Mus musculus Sts (Steryl-sulfatase)

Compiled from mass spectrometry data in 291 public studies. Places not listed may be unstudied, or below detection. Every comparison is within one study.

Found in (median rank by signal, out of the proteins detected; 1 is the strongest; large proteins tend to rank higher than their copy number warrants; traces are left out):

* gonadal white adipocytes; rank 650 of 7600 (1 study)
* peritoneal macrophages; rank 690 of 6800 (1 study)
* dorsal root ganglion macrophages; rank 370 of 1900 (1 study)
* lymph node fibroblastic reticular cells; rank 460 of 2800 (1 study)
* nucleus pulposus; rank 620 of 4300 (1 study)
* pulmonary artery smooth muscle cells; rank 510 of 2200 (1 study)
* peritoneal mast cells; rank 960 of 4700 (1 study)
* liver-recruited macrophages; rank 960 of 4600 (1 study)
* bone marrow-derived dendritic cells; rank 720 of 2600 (1 study)
* bone marrow-derived dendritic cells (Mus musculus with Murine coronavirus); rank 770 of 2600 (1 study)
* peritoneal exudate cells; rank 1100 of 4700 (1 study)
* preosteoclasts; rank 1200 of 5600 (1 study)
* cerebral microvessels; rank 780 of 2300 (1 study)
* GT1-7 cells; rank 1100 of 3700 (1 study)
* skin fibroblasts; rank 1400 of 5400 (1 study)
* blood basophils; rank 1200 of 3700 (1 study)
* cultured microglia; rank 1600 of 7000 (1 study)
* epididymal white adipose tissue; rank 1500 of 6200 (3 studies, 1400 to 1900)
* spermatocytes; rank 1600 of 7000 (1 study)
* gonadal adipose tissue; rank 1700 of 6400 (1 study)
* primary hepatocytes; rank 1500 of 4900 (2 studies, 1300 to 1600)
* splenic red pulp macrophages; rank 1700 of 6400 (1 study)
* subcutaneous white adipose tissue; rank 1700 of 6100 (3 studies, 1400 to 1800)
* alveolar macrophages; rank 1400 of 4000 (1 study)
* hepatocytes; rank 1400 of 3900 (5 studies, 700 to 2400)
* subcutaneous adipose tissue; rank 1700 of 6200 (2 studies, 970 to 2400)
* bone marrow-derived macrophages; rank 1700 of 5600 (10 studies, middle half 1200 to 2200)
* cortical astrocytes; rank 1800 of 6500 (1 study)
* ileum; rank 1800 of 6100 (1 study)
* liver endothelial cells; rank 1500 of 4100 (1 study)
* spinal cord macrophages; rank 2100 of 8400 (1 study)
* liver; rank 1700 of 5100 (74 studies, middle half 1300 to 2000)
* cortex; rank 2000 of 6700 (1 study)
* saliva; rank 1300 of 2700 (1 study)
* MIN6 cells; rank 1800 of 5600 (2 studies, 1600 to 2000)
* visceral adipose tissue; rank 1900 of 6300 (2 studies, 1200 to 2700)
* paw skin; rank 2000 of 6900 (2 studies, 2000 to 2100)
* ear dermis; rank 1100 of 2000 (1 study)
* B cells; rank 2000 of 6000 (1 study)
* hepatoma cells; rank 2400 of 8600 (1 study)
* back skin dermis; rank 1100 of 1900 (1 study)
* glomerular endothelial cells; rank 1600 of 4000 (1 study)
* gastrocnemius muscle; rank 1600 of 4100 (3 studies, 1400 to 3200)
* thoracic aorta; rank 2300 of 7900 (1 study)
* liver sinusoidal endothelial cells; rank 2100 of 6500 (1 study)
* glomeruli; rank 2600 of 9700 (1 study)
* lineage-negative bone marrow cells; rank 1700 of 4000 (1 study)
* spleen B cells; rank 2000 of 5900 (2 studies, 1800 to 2200)
* pericytes; rank 1900 of 5000 (1 study)
* lung fibroblasts; rank 2300 of 7100 (1 study)
* AML cells; rank 2000 of 5600 (1 study)
* skin; rank 1400 of 2600 (4 studies, 1200 to 2000)
* pancreatic epithelial cells; rank 2000 of 5400 (1 study)
* sperm; rank 1800 of 4200 (1 study)
* adipose tissue; rank 2300 of 6500 (1 study)
* Th17 cells; rank 2200 of 6000 (1 study)
* testis; rank 2200 of 5900 (7 studies, 1000 to 3600)
* jejunum; rank 2600 of 7600 (2 studies, 1200 to 4000)
* aorta; rank 2000 of 4400 (3 studies, 1600 to 2000)
* lung; rank 2400 of 6300 (13 studies, middle half 2100 to 2700)
* RAW264.7 cells; rank 1600 of 2800 (1 study)
* mini-oocytes; rank 2400 of 6000 (1 study)
* brain endothelial cells; rank 2100 of 4900 (4 studies, 1800 to 2400)
* distal colon; rank 2300 of 6000 (1 study)
* Hoxb8-derived neutrophils; rank 1900 of 3900 (1 study)
* hematopoietic progenitor cells; rank 2500 of 6600 (1 study)
* microglia; rank 2400 of 6100 (8 studies, middle half 2100 to 2600)
* proximal colon; rank 2400 of 5900 (1 study)
* podocytes; rank 2300 of 5500 (2 studies, 2000 to 2600)
* immortalized bone marrow-derived macrophages; rank 1900 of 3500 (3 studies, 1800 to 2100)
* pancreatic islets; rank 2700 of 7200 (4 studies, 1800 to 3500)
* IMG microglial cells; rank 2800 of 7700 (2 studies, 2700 to 3000)
* bone marrow pro/pre-B cells; rank 2100 of 4200 (1 study)
* mast cells; rank 2700 of 6600 (1 study)
* spleen; rank 3100 of 8100 (7 studies, 1900 to 4400)
* activated B cells; rank 3000 of 7800 (2 studies, 2700 to 3300)
* γδT17 cells; rank 2700 of 6100 (1 study)
* blood myeloid cells; rank 2700 of 6000 (1 study)
* quadriceps muscle; rank 2400 of 4700 (2 studies, 1900 to 3000)
* forepaw; rank 2100 of 3500 (1 study)
* BV-2 cells; rank 2600 of 5300 (2 studies, 1700 to 3500)
* lung neutrophils; rank 2300 of 3800 (1 study)
* hippocampal neurons; rank 3200 of 7300 (2 studies, 2000 to 4400)
* dorsal root ganglion; rank 3600 of 8800 (2 studies, 3500 to 3600)
* sciatic nerve; rank 3200 of 7000 (3 studies, 3100 to 4000)
* calvaria; rank 2600 of 4600 (1 study)
* lung tumor; rank 2600 of 4400 (1 study)
* cortical neurons; rank 3300 of 6900 (3 studies, 3200 to 4400)
* brown adipose tissue; rank 3100 of 6000 (4 studies, 2000 to 3300)
* marginal zone B cells; rank 2800 of 4900 (1 study)
* splenic marginal zone B cells; rank 2800 of 4900 (1 study)
* back skin; rank 2400 of 3600 (1 study)
* bone marrow; rank 3500 of 7600 (2 studies, 3400 to 3500)
* calvarial osteoblasts; rank 2800 of 4800 (1 study)
* mesangial cells; rank 2400 of 3500 (1 study)
* skeletal muscle; rank 2800 of 4600 (5 studies, 1600 to 4300)
* astrocytes; rank 3400 of 6800 (2 studies, 2700 to 4200)
* glomerulus; rank 3000 of 5300 (2 studies, 1900 to 4100)
* femur; rank 3300 of 6200 (1 study)
* sublingual gland; rank 2600 of 3900 (1 study)
* bone marrow inflammatory monocytes; rank 3500 of 6700 (1 study)
* embryonic fibroblasts; rank 3500 of 6700 (9 studies, middle half 3000 to 4200)
* thymus; rank 3800 of 7900 (2 studies, 3500 to 4100)
* ovary; rank 3300 of 5900 (1 study)
* hippocampus; rank 3600 of 7200 (2 studies, 2100 to 5200)
* lymph node T cells; rank 3600 of 7000 (1 study)
* heart left ventricle; rank 3100 of 5100 (1 study)
* retina; rank 3400 of 6100 (5 studies, 2600 to 4000)
* stomach; rank 3800 of 7700 (3 studies, 2400 to 4600)
* cardiomyocytes; rank 3200 of 5500 (1 study)
* Th2 cells; rank 3700 of 7200 (2 studies, 3300 to 4100)
* heart; rank 3400 of 6000 (4 studies, 2400 to 3900)
* intestine; rank 4000 of 8000 (1 study)
* primary neurons; rank 4300 of 9200 (1 study)
* bone marrow monocytes; rank 2900 of 4200 (1 study)
* Hoxb8 progenitor cells; rank 3100 of 4800 (1 study)
* pancreas; rank 3900 of 7400 (2 studies, 3800 to 4000)
* fibroblasts; rank 4100 of 7900 (1 study)
* kidney; rank 3800 of 6600 (6 studies, 2700 to 5900)
* spinal cord stem cell cultures; rank 3300 of 4900 (1 study)
* forearm bone; rank 3800 of 6400 (1 study)
* bEnd.3 cells; rank 3400 of 5300 (2 studies, 3300 to 3500)
* left ventricle; rank 3300 of 4800 (3 studies, 2500 to 3800)
* T cells; rank 3700 of 6100 (3 studies, 2600 to 4700)
* NSC-34 cells; rank 3800 of 6300 (1 study)
* pelvis; rank 3800 of 6100 (1 study)
* round spermatids; rank 3600 of 5200 (1 study)
* forebrain; rank 4300 of 7600 (1 study)
* CD8+ T cells; rank 4200 of 6900 (6 studies, 1700 to 4800)
* brain; rank 4300 of 7400 (7 studies, 2000 to 6700)
* CD4+ T cells; rank 4400 of 7100 (5 studies, 3400 to 4900)
* N9 microglia; rank 4300 of 6300 (1 study)
* striatum; rank 5100 of 8800 (1 study)
* kidney tubules; rank 4500 of 6600 (1 study)
* colon; rank 5000 of 8200 (4 studies, 2500 to 6500)
* somites; rank 5100 of 7800 (1 study)
* anterior presomitic mesoderm; rank 5100 of 7800 (1 study)
* posterior presomitic mesoderm; rank 5200 of 7800 (1 study)
* mammary xenograft tumor (Homo sapiens with Mus musculus); rank 5400 of 8100 (1 study)
* kidney glomerulus; rank 5700 of 8800 (1 study)
* cerebral cortex; rank 5800 of 8600 (1 study)

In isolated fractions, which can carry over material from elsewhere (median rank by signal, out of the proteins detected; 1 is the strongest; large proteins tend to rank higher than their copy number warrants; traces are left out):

* testis, extracellular vesicles; rank 66 of 500 (1 study)
* bone marrow, membranes; rank 600 of 8500 (1 study)
* mesothelial cells, membranes; rank 560 of 6000 (1 study)
* GT1-7 cells, light organelle pellet; rank 620 of 3500 (1 study)
* adipocytes, extracellular vesicles; rank 450 of 1800 (1 study)
* bone marrow-derived dendritic cells, phagosomes; rank 530 of 2300 (1 study)
* lung, integral membranes; rank 540 of 2200 (1 study)
* liver, mitochondria; rank 620 of 2400 (2 studies, 590 to 640)
* GT1-7 cells, mitochondria; rank 890 of 3400 (1 study)
* lung, extracellular vesicles; rank 790 of 2600 (1 study)
* gonadal white adipocytes, culture medium; rank 1300 of 6900 (1 study)
* liver, cytoplasm; rank 1800 of 6600 (1 study)

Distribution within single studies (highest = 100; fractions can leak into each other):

* glomerular endothelial cells 100, podocytes 43, mesangial cells 30
* liver 100, brain 23, kidney 20
* lung 100, spleen 5, thymus 2
* cultured microglia 100, microglia 53, BV-2 cells 22
* liver 100, brain 19, kidney 18
* subcutaneous white adipose tissue 100, gonadal adipose tissue 81, liver 64, lung 52, down to large intestine 14
* paw skin 100, dorsal root ganglion 45, sciatic nerve 33, dorsal spinal cord 8
* fractions of 4T1 cells: 2800 g pellet 100, motile vesicles 49, blebbisomes 24, large extracellular vesicles 24, down to small extracellular vesicles 12

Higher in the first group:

* adipocyte-derived extracellular vesicles from epididymal white adipose tissue of male C57BL/6J mice, isolated by ultracentrifugation | obese vs lean mice, ultracentrifugation-isolated AdEVs | 1.7x (n=4)
* primary B cells from mouse lymph nodes, activated in culture | rapamycin vs no rapamycin, both with anti-IgM + anti-CD40 + IL-4 | 1.9x (n=3)
* primary B cells from mouse lymph nodes | MYCi361 vs untreated, both activated | 1.8x (n=3)
* membrane fraction of bone marrow cells from INR leukemic mice co-cultured with bone marrow endothelial cells | Compound 27 Elovl1 inhibitor (7 days) vs vehicle | 1.9x (n=3)
* brown adipose tissue of mice | Emc3 knockout vs floxed control | 3.9x (n=3)
* post-nuclear supernatant of doxycycline-induced Cas9 mouse embryonic fibroblasts | Wdr7 knockout vs control sgRNA | 1.8x (n=4)
* epididymal visceral white adipose tissue of mice | 8 weeks high-fat diet vs 8 weeks regular chow | 2.9x (n=5)
* epididymal visceral white adipose tissue of mice | 4 weeks high-fat diet then 4 weeks chow vs 8 weeks regular chow | 2.1x (n=5)
* mouse EPP2 pancreatic cancer cells with doxycycline-induced Cas9 | 50 nM rapamycin (40 h) vs DMSO in Ctu1 knockout cells | 1.8x (n=5)
* mouse EPP2 pancreatic cancer cells with doxycycline-induced Cas9 | 50 nM rapamycin (40 h) vs DMSO in Elp3 knockout cells | 1.7x (n=5)
* neutrophils differentiated from mouse Hoxb8 cells for 4 days vs mouse Hoxb8 cell-derived progenitors, before differentiation | day 4 neutrophils vs day 0 progenitors, control cells | 2.4x (n=3)
* cultured mouse keratinocytes co-cultured with dermal fibroblasts | Foxn1 overexpression vs GFP control, both in normoxia | 2x
* kidney of male mice | ischemia-reperfusion injury vs sham, both on control diet | 1.7x (n=3)
* mitochondria isolated from liver of adult C3H/HeJ mice | DEN-induced tumor vs saline-treated liver | 2.4x (n=8)
* mitochondria isolated from liver of adult C3H/HeJ mice | DEN-induced tumor vs nontumor tissue of DEN-treated mice | 1.9x (n=9)
* liver of C57BL/6N-background mice | Apc/Smad4 intestinal cancer cachexia vs wild-type littermates, females | 1.4x (n=2)
* liver of C57BL/6N-background mice | Apc/Smad4 intestinal cancer cachexia vs wild-type littermates, males | 1.4x (n=2)
* liver of BALB/c nude mice | SEKI melanoma xenograft cachexia vs tumour-free controls, females | 1.3x (n=2)
* liver of mice | 2% cholesterol vs none, both Coasy ASO on CDAHFD | 1.6x (n=6)
* livers of adult female mice after 24 h fasting | hepatocyte Tsc1 knockout with RagA GTP vs wild type | 1.6x (n=4)
* liver of female Lal-/- (lysosomal acid lipase-deficient) mice | lanifibranor (30 mg/kg, 21 days) vs vehicle | 1.6x (n=4)
* liver of Ldlr-deficient mice | high-fat diet vs regular chow diet, 6 months | 2x (n=6)
* cytoplasmic fraction of livers from 3-month-old C57BL/6 mice | hepatocyte-specific Atg7 knockout vs control | 2.4x
* quiescent primary lung fibroblasts from mice, grown to confluence in culture | 32 °C vs 37 °C, both in 350 mOsm/l medium | 1.5x (n=2)
* cultured primary mouse mast cells | IgE and IL-33 vs untreated | 1.7x (n=4)
* cultured primary mouse mast cells | IgE, IL-4 and IL-33 vs untreated | 2x (n=4)
* oocyte-like cells (mini-oocytes) induced in culture from mouse embryonic stem cells vs fully grown oocytes collected from ovaries of mice | 4F mini-oocytes (day 21) vs in vivo fully grown oocytes | 3.5x (n=3)
* oocyte-like cells (mini-oocytes) induced in culture from mouse embryonic stem cells vs fully grown oocytes collected from ovaries of mice | 8F mini-oocytes (day 21) vs in vivo fully grown oocytes | 2.6x (n=3)
* MutuDC dendritic cell line from mouse | bafilomycin A1 vs mock | 4.7x (n=3)
* nucleus pulposus tissue from caudal intervertebral discs of mice | increased flexion loading (Ca3-6) vs normal loading (Ca6-9), in Sdc4 knockout mice | 2.3x (n=3)
* oocytes isolated from mouse ovaries | postnatal day 5 vs day 2 | 1.6x (n=6)
* pancreatic islets of female mice | beta-cell Vps41 knockout vs floxed control | 2x (n=3)
* primary hepatocytes isolated from liver of adult male C57BL/6NTac mice and 2D-cultured vs liver of adult male C57BL/6NTac mice | 24 h 2D culture of primary hepatocytes vs whole liver | 2x (n=8)
* back skin of adult mice | imiquimod with vehicle gel vs vehicle gel only | 1.5x (n=6)
* sorted male germ cells from mouse testis | early pachytene vs zygotene spermatocytes | 2.9x (n=3)
* testis of 11-month-old male mice | human aromatase overexpression (AROM+) vs wild type | 2.2x (n=3)
* testis of six-week-old male C57 mice | NHWD870 (4 mg/kg, 3 weeks) vs untreated | 1.3x (n=3)

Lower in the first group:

* primary B cells from mouse lymph nodes, activated in culture | LPS + IL-4 stimulation vs naive | 3.2x (n=3)
* primary B cells from mouse lymph nodes | activated vs naive | 2.6x (n=3)
* CD19+ B cells sorted from lymph nodes of adult C57BL/6 mice | LPS and IL-4 (24 h) vs naive | 2.3x (n=3)
* B cells purified from lymph nodes of adult C57BL/6 mice | anti-CD40 (40 h) vs naive | 2.3x (n=3)
* B cells purified from lymph nodes of adult C57BL/6 mice | anti-IgM (40 h) vs naive | 3.4x (n=3)
* B cells purified from lymph nodes of adult C57BL/6 mice | anti-IgM + anti-CD40 (40 h) vs naive | 7.5x (n=3)
* B cells purified from lymph nodes of adult C57BL/6 mice | anti-IgM + anti-CD40 + IL-4 (40 h) vs naive | 3.9x (n=3)
* brain of C57BL/6J mice | 4 weeks vs 1 week of age | 1.6x (n=9)
* CD8+ T cells from wild-type mice | CD3/CD28 stimulation for 48 h vs not stimulated, Foxk1 knockout | 1.9x (n=4)
* EpCAM+ colonic epithelial cells sorted from distal colon of C57BL/6 mice | wild-type C. rodentium-attached cells (6 dpi) vs uninfected | 2.9x (n=3)
* EpCAM+ colonic epithelial cells sorted from distal colon of C57BL/6 mice | CRM12 C. rodentium-attached cells (6 dpi) vs uninfected | 2.4x (n=3)
* in vitro activated cytotoxic T lymphocytes from mouse, maintained in IL-2 | Usp30 knockout vs wild type, IL-2 maintained | 1.6x (n=4)
* in vitro activated cytotoxic T lymphocytes from mouse, maintained in IL-2 | Usp30 knockout vs wild type, both restimulated with anti-CD3 for 4.5 h | 1.5x (n=4)
* in vitro activated cytotoxic T lymphocytes from mouse, maintained in IL-2 | Usp30 knockout vs wild type, both restimulated with anti-CD3 for 4.5 h plus cycloheximide | 1.6x (n=4)
* immortalized adult-derived mouse microglial (IMG) cells | LPS (24 h) vs untreated, in wild type cells | 1.7x (n=3)
* immortalized adult-derived mouse microglial (IMG) cells | LPS (24 h) vs untreated, in Kdm5b knockout cells | 1.6x (n=3)
* intestinal epithelial cells isolated from the colon of mice | wild-type Citrobacter rodentium infection vs uninfected | 2x (n=2)
* liver of C57BL/6J mice | 4 weeks vs 1 week of age | 1.9x (n=10)
* mouse MBEC4 brain microvascular endothelial cells | low arginine vs normal arginine medium, both with DMSO | 2x (n=3)
* mouse MBEC4 brain microvascular endothelial cells | low arginine vs normal arginine medium, both with GCN2iB | 1.9x (n=3)
* allograft tumors of mouse melanoma cells grown in C57BL/6 mice | Ndufs4 knockout vs non-targeting control | 3.1x (n=4)
* oocytes isolated from mouse ovaries | postnatal day 10 vs day 5 | 1.6x (n=6)
* oocytes isolated from mouse ovaries | postnatal day 15 vs day 10 | 1.9x (n=6)
* oocytes isolated from mouse ovaries | postnatal day 21 vs day 15 | quantified only in P15 (n=6)
* sorted male germ cells from mouse testis | early diplotene vs late pachytene spermatocytes | 1.7x (n=3)
* superior mesenteric artery of 14-week-old mice | smooth muscle-specific LRP1 knockout vs wild type | quantified only in wild type (n=4)
* in vitro polarised CD4+ T cells from spleen and lymph nodes of mice | pathogenic Th2 (TSLP + anti-GITR) vs classical Th2 polarisation, in HDAC1 knockout cells | 1.5x (n=4)

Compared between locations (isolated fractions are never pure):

* extracellular vesicles from mouse 4T1 breast cancer cells | MoVes vs small EVs | 4.5x higher (n=3)
* extracellular vesicles from mouse 4T1 breast cancer cells | MoVes vs large EVs | 1.7x higher (n=3)
* Mus musculus | brain capillary fraction vs whole brain lysate | 3.8x higher (n=4)
* Mus musculus | isolated brain endothelial cells vs full brain tissue | 7.9x higher (n=4)
* Mus musculus | dorsal spinal cord vs dorsal root ganglia | 5.7x lower (n=6)
* Mus musculus nuclear extract | kidney vs liver, ZT4 | 4.7x lower (n=3)
* Mus musculus nuclear extract | kidney vs liver, ZT10 | 4.5x lower (n=3)
* Mus musculus | liver vs brain | 4.4x higher (n=2)
* Mus musculus | liver vs brain | 5.3x higher (n=2)
* Mus musculus | lung vs kidney | quantified only in lung (n=3)
* Mus musculus | mesangial cells vs endothelial cells | 2.9x lower (n=5)
* Mus musculus | podocytes vs endothelial cells | 1.9x lower (n=5)